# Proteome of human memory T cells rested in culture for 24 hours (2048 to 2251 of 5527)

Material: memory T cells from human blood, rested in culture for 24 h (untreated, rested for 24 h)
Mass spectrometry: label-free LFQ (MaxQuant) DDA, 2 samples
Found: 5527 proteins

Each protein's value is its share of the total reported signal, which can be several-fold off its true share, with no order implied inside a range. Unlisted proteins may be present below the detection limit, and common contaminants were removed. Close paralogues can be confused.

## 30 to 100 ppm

| gene name | accession | name |
| --- | --- | --- |
| AASDHPPT | Q9NRN7 | L-aminoadipate-semialdehyde dehydrogenase-phosphopantetheinyl transferase |
| ABCF2 | Q9UG63 | ATP-binding cassette sub-family F member 2 |
| ACAA1 | P09110 | 3-ketoacyl-CoA thiolase, peroxisomal |
| ACBD3 | Q9H3P7 | Golgi resident protein GCP60 |
| ADNP | Q9H2P0 | Activity-dependent neuroprotector homeobox protein |
| ADPGK | Q9BRR6 | ADP-dependent glucokinase |
| ALDH5A1 | P51649 | Succinate-semialdehyde dehydrogenase, mitochondrial |
| APOBEC3G | Q9HC16 | DNA dC->dU-editing enzyme APOBEC-3G |
| APOE | P02649 | Apolipoprotein E |
| ARAF | P10398 | Serine/threonine-protein kinase A-Raf |
| ARFGAP2 | Q8N6H7 | ADP-ribosylation factor GTPase-activating protein 2 |
| ARMT1 | Q9H993 | Damage-control phosphatase ARMT1 |
| ASCC3 | Q8N3C0 | Activating signal cointegrator 1 complex subunit 3 |
| ATG3 | Q9NT62 | Ubiquitin-like-conjugating enzyme ATG3 |
| ATXN10 | Q9UBB4 | Ataxin-10 |
| BABAM1 | Q9NWV8 | BRISC and BRCA1-A complex member 1 |
| BDH1 | Q02338 | D-beta-hydroxybutyrate dehydrogenase, mitochondrial |
| BMS1 | Q14692 | Ribosome biogenesis protein BMS1 homolog |
| CARS2 | Q9HA77 | Probable cysteine--tRNA ligase, mitochondrial |
| CASP8 | Q14790 | Caspase-8 |
| CCDC12 | Q8WUD4 | Coiled-coil domain-containing protein 12 |
| CCDC22 | O60826 | Coiled-coil domain-containing protein 22 |
| CD2 | P06729 | T-cell surface antigen CD2 |
| CDC40 | O60508 | Pre-mRNA-processing factor 17 |
| CDC73 | Q6P1J9 | Parafibromin |
| CDK7 | P50613 | Cyclin-dependent kinase 7 |
| CHD3 | Q12873 | Chromodomain-helicase-DNA-binding protein 3 |
| CNP | P09543 | 2',3'-cyclic-nucleotide 3'-phosphodiesterase |
| CNPY3 | Q9BT09 | Protein canopy homolog 3 |
| CNTRL | Q7Z7A1 | Centriolin |
| COASY | Q13057 | Bifunctional coenzyme A synthase |
| COQ8A | Q8NI60 | Atypical kinase COQ8A, mitochondrial |
| COX7C | P15954 | Cytochrome c oxidase subunit 7C, mitochondrial |
| CPPED1 | Q9BRF8 | Serine/threonine-protein phosphatase CPPED1 |
| CRNKL1 | Q9BZJ0 | Crooked neck-like protein 1 |
| CTPS1 | P17812 | CTP synthase 1 |
| CTSS | P25774 | Cathepsin S |
| CUL1 | Q13616 | Cullin-1 |
| DBT | P11182 | Lipoamide acyltransferase component of branched-chain alpha-keto acid dehydrogenase complex, mitochondrial |
| DCP1A | Q9NPI6 | mRNA-decapping enzyme 1A |
| DDX27 | Q96GQ7 | Probable ATP-dependent RNA helicase DDX27 |
| DDX41 | Q9UJV9 | Probable ATP-dependent RNA helicase DDX41 |
| DDX47 | Q9H0S4 | Probable ATP-dependent RNA helicase DDX47 |
| DDX49 | Q9Y6V7 | Probable ATP-dependent RNA helicase DDX49 |
| DERA | Q9Y315 | Deoxyribose-phosphate aldolase |
| DHRS4 | Q9BTZ2 | Dehydrogenase/reductase SDR family member 4 |
| DHX8 | Q14562 | ATP-dependent RNA helicase DHX8 |
| DYNLL1 | P63167 | Dynein light chain 1, cytoplasmic |
| DYNLRB1 | Q9NP97 | Dynein light chain roadblock-type 1 |
| EBNA1BP2 | Q99848 | Probable rRNA-processing protein EBP2 |
| EXOSC2 | Q13868 | Exosome complex component RRP4 |
| EXOSC5 | Q9NQT4 | Exosome complex component RRP46 |
| EXOSC6 | Q5RKV6 | Exosome complex component MTR3 |
| FECH | P22830 | Ferrochelatase, mitochondrial |
| FLYWCH2 | Q96CP2 | FLYWCH family member 2 |
| FNTA | P49354 | Protein farnesyltransferase/geranylgeranyltransferase type-1 subunit alpha |
| FYCO1 | Q9BQS8 | FYVE and coiled-coil domain-containing protein 1 |
| GAPVD1 | Q14C86 | GTPase-activating protein and VPS9 domain-containing protein 1 |
| GBF1 | Q92538 | Golgi-specific brefeldin A-resistance guanine nucleotide exchange factor 1 |
| GBP5 | Q96PP8 | Guanylate-binding protein 5 |
| GCLC | P48506 | Glutamate--cysteine ligase catalytic subunit |
| GEMIN5 | Q8TEQ6 | Gem-associated protein 5 |
| GMDS | O60547 | GDP-mannose 4,6 dehydratase |
| GMPPA | Q96IJ6 | Mannose-1-phosphate guanylyltransferase regulatory subunit alpha |
| GRIPAP1 | Q4V328 | GRIP1-associated protein 1 |
| GTPBP1 | O00178 | GTP-binding protein 1 |
| GTPBP4 | Q9BZE4 | GTP-binding protein 4 |
| HDLBP | Q00341 | Vigilin |
| HMGN3 | Q15651 | High mobility group nucleosome-binding domain-containing protein 3 |
| HPF1 | Q9NWY4 | Histone PARylation factor 1 |
| HSD17B12 | Q53GQ0 | Very-long-chain 3-oxoacyl-CoA reductase |
| HTT | P42858 | Huntingtin |
| IBA57 | Q5T440 | Iron-sulfur cluster assembly factor IBA57, mitochondrial |
| IFIT5 | Q13325 | Interferon-induced protein with tetratricopeptide repeats 5 |
| IK | Q13123 | Protein Red |
| INTS3 | Q68E01 | Integrator complex subunit 3 |
| IRF2BP2 | Q7Z5L9 | Interferon regulatory factor 2-binding protein 2 |
| LAMP1 | P11279 | Lysosome-associated membrane glycoprotein 1 |
| LAMTOR1 | Q6IAA8 | Ragulator complex protein LAMTOR1 |
| LEF1 | Q9UJU2 | Lymphoid enhancer-binding factor 1 |
| LEMD2 | Q8NC56 | LEM domain-containing protein 2 |
| LY75 | O60449 | Lymphocyte antigen 75 |
| LYPLAL1 | Q5VWZ2 | Lysophospholipase-like protein 1 |
| MAPK13 | O15264 | Mitogen-activated protein kinase 13 |
| MAVS | Q7Z434 | Mitochondrial antiviral-signaling protein |
| MAX | P61244 | Protein max |
| MBP | P02686 | Myelin basic protein |
| MDC1 | Q14676 | Mediator of DNA damage checkpoint protein 1 |
| MDP1 | Q86V88 | Magnesium-dependent phosphatase 1 |
| MLEC | Q14165 | Malectin |
| MMAA | Q8IVH4 | Methylmalonic aciduria type A protein, mitochondrial |
| MRPL15 | Q9P015 | Large ribosomal subunit protein uL15m |
| MRPS27 | Q92552 | Small ribosomal subunit protein mS27 |
| MT-ATP6 | P00846 | ATP synthase F(0) complex subunit a |
| MTMR1 | Q13613 | Phosphatidylinositol-3-phosphate phosphatase MTMR1 |
| MTOR | P42345 | Serine/threonine-protein kinase mTOR |
| MYDGF | Q969H8 | Myeloid-derived growth factor |
| MYG1 | Q9HB07 | MYG1 exonuclease |
| MYO5A | Q9Y4I1 | Unconventional myosin-Va |
| NDUFA11 | Q86Y39 | NADH dehydrogenase [ubiquinone] 1 alpha subcomplex subunit 11 |
| NDUFB3 | O43676 | NADH dehydrogenase [ubiquinone] 1 beta subcomplex subunit 3 |
| NDUFB5 | O43674 | NADH dehydrogenase [ubiquinone] 1 beta subcomplex subunit 5, mitochondrial |
| NDUFS6 | O75380 | NADH dehydrogenase [ubiquinone] iron-sulfur protein 6, mitochondrial |
| NELFB | Q8WX92 | Negative elongation factor B |
| NHEJ1 | Q9H9Q4 | Non-homologous end-joining factor 1 |
| NIPBL | Q6KC79 | Nipped-B-like protein |
| NMT2 | O60551 | Glycylpeptide N-tetradecanoyltransferase 2 |
| NOMO1 | Q15155 | BOS complex subunit NOMO1 |
| NOP14 | P78316 | Nucleolar protein 14 |
| NTPCR | Q9BSD7 | Cancer-related nucleoside-triphosphatase |
| NUDCD1 | Q96RS6 | NudC domain-containing protein 1 |
| NXF1 | Q9UBU9 | Nuclear RNA export factor 1 |
| OCIAD2 | Q56VL3 | OCIA domain-containing protein 2 |
| OTULIN | Q96BN8 | Ubiquitin thioesterase otulin |
| PARN | O95453 | Poly(A)-specific ribonuclease PARN |
| PARP14 | Q460N5 | Protein mono-ADP-ribosyltransferase PARP14 |
| PARP4 | Q9UKK3 | Protein mono-ADP-ribosyltransferase PARP4 |
| PCYT2 | Q99447 | Ethanolamine-phosphate cytidylyltransferase |
| PDCL3 | Q9H2J4 | Phosducin-like protein 3 |
| PEA15 | Q15121 | Astrocytic phosphoprotein PEA-15 |
| PFKM | P08237 | ATP-dependent 6-phosphofructokinase, muscle type |
| PHIP | Q8WWQ0 | PH-interacting protein |
| PLP2 | Q04941 | Proteolipid protein 2 |
| PMPCB | O75439 | Mitochondrial-processing peptidase subunit beta |
| PNKP | Q96T60 | Bifunctional polynucleotide phosphatase/kinase |
| PNPO | Q9NVS9 | Pyridoxine-5'-phosphate oxidase |
| POLDIP3 | Q9BY77 | Polymerase delta-interacting protein 3 |
| POLR2G | P62487 | DNA-directed RNA polymerase II subunit RPB7 |
| POLR2I | P36954 | DNA-directed RNA polymerase II subunit RPB9 |
| POR | P16435 | NADPH--cytochrome P450 reductase |
| PPID | Q08752 | Peptidyl-prolyl cis-trans isomerase D |
| PPIL2 | Q13356 | RING-type E3 ubiquitin-protein ligase PPIL2 |
| PPP6R3 | Q5H9R7 | Serine/threonine-protein phosphatase 6 regulatory subunit 3 |
| PQBP1 | O60828 | Polyglutamine-binding protein 1 |
| PRKACA | P17612 | cAMP-dependent protein kinase catalytic subunit alpha |
| PYM1 | Q9BRP8 | Partner of Y14 and mago |
| RAB1B | Q9H0U4 | Ras-related protein Rab-1B |
| RAB27A | P51159 | Ras-related protein Rab-27A |
| RABEP1 | Q15276 | Rab GTPase-binding effector protein 1 |
| RABIF | P47224 | Guanine nucleotide exchange factor MSS4 |
| RAP1A | P62834 | Ras-related protein Rap-1A |
| RAP2B | P61225 | Ras-related protein Rap-2b |
| RAPGEF6 | Q8TEU7 | Rap guanine nucleotide exchange factor 6 |
| REPS1 | Q96D71 | RalBP1-associated Eps domain-containing protein 1 |
| RNASEH2A | O75792 | Ribonuclease H2 subunit A |
| RNF2 | Q99496 | E3 ubiquitin-protein ligase RING2 |
| RNF20 | Q5VTR2 | E3 ubiquitin-protein ligase BRE1A |
| RNF40 | O75150 | E3 ubiquitin-protein ligase BRE1B |
| RPIA | P49247 | Ribose-5-phosphate isomerase |
| RPL7L1 | Q6DKI1 | Ribosomal protein uL30-like |
| RPS4Y1 | P22090 | Small ribosomal subunit protein eS4, Y isoform 1 |
| RRAGC/RRAGD | Q9HB90 | Ras-related GTP-binding protein C |
| RRP1B | Q14684 | Ribosomal RNA processing protein 1 homolog B |
| RUNX3 | Q13761 | Runt-related transcription factor 3 |
| SCAMP3 | O14828 | Secretory carrier-associated membrane protein 3 |
| SEC23B | Q15437 | Protein transport protein Sec23B |
| SERPINB8 | P50452 | Serpin B8 |
| SGTA | O43765 | Small glutamine-rich tetratricopeptide repeat-containing protein alpha |
| SGTB | Q96EQ0 | Small glutamine-rich tetratricopeptide repeat-containing protein beta |
| SIT1 | Q9Y3P8 | Signaling threshold-regulating transmembrane adapter 1 |
| SLC3A2 | P08195 | Amino acid transporter heavy chain SLC3A2 |
| SLIRP | Q9GZT3 | SRA stem-loop-interacting RNA-binding protein, mitochondrial |
| SMARCB1 | Q12824 | SWI/SNF-related matrix-associated actin-dependent regulator of chromatin subfamily B member 1 |
| SMS | P52788 | Spermine synthase |
| SNX12 | Q9UMY4 | Sorting nexin-12 |
| SNX27 | Q96L92 | Sorting nexin-27 |
| SNX5 | Q9Y5X3 | Sorting nexin-5 |
| SORL1 | Q92673 | Sortilin-related receptor |
| SPCS1 | Q9Y6A9 | Signal peptidase complex subunit 1 |
| SQSTM1 | Q13501 | Sequestosome-1 |
| SRPRB | Q9Y5M8 | Signal recognition particle receptor subunit beta |
| STAG1 | Q8WVM7 | Cohesin subunit SA-1 |
| TAF2 | Q6P1X5 | Transcription initiation factor TFIID subunit 2 |
| TCAF2 | A6NFQ2 | TRPM8 channel-associated factor 2 |
| TCF7 | P36402 | Transcription factor 7 |
| TERF2 | Q15554 | Telomeric repeat-binding factor 2 |
| TFIP11 | Q9UBB9 | Tuftelin-interacting protein 11 |
| THOC1 | Q96FV9 | THO complex subunit 1 |
| THOC3 | Q96J01 | THO complex subunit 3 |
| TIMM8A | O60220 | Mitochondrial import inner membrane translocase subunit Tim8 A |
| TMED7 | Q9Y3B3 | Transmembrane emp24 domain-containing protein 7 |
| TNPO2 | O14787 | Transportin-2 |
| TOM1 | O60784 | Target of Myb1 membrane trafficking protein |
| TPRKB | Q9Y3C4 | EKC/KEOPS complex subunit TPRKB |
| TRIM22 | Q8IYM9 | E3 ubiquitin-protein ligase TRIM22 |
| TSPO | P30536 | Translocator protein |
| TTC1 | Q99614 | Tetratricopeptide repeat protein 1 |
| TUBG1/TUBG2 | P23258 | Tubulin gamma-1 chain |
| UBA5 | Q9GZZ9 | Ubiquitin-like modifier-activating enzyme 5 |
| UBE3A | Q05086 | Ubiquitin-protein ligase E3A |
| UPF2 | Q9HAU5 | Regulator of nonsense transcripts 2 |
| VBP1 | P61758 | Prefoldin subunit 3 |
| VIRMA | Q69YN4 | Protein virilizer homolog |
| VPS11 | B7Z879 | Vacuolar protein sorting-associated protein 11 homolog |
| WBP2 | Q969T9 | WW domain-binding protein 2 |
| WDR3 | Q9UNX4 | WD repeat-containing protein 3 |
| WDR91 | A4D1P6 | WD repeat-containing protein 91 |
| WNK1 | Q9H4A3 | Serine/threonine-protein kinase WNK1 |
| XPO4 | Q9C0E2 | Exportin-4 |
| ZC3H12D | A2A288 | Probable ribonuclease ZC3H12D |
| ZC3H14 | Q6PJT7 | Zinc finger CCCH domain-containing protein 14 |
| ZC3H15 | Q8WU90 | Zinc finger CCCH domain-containing protein 15 |
| ZFR | Q96KR1 | Zinc finger RNA-binding protein |
| ZMPSTE24 | O75844 | CAAX prenyl protease 1 homolog |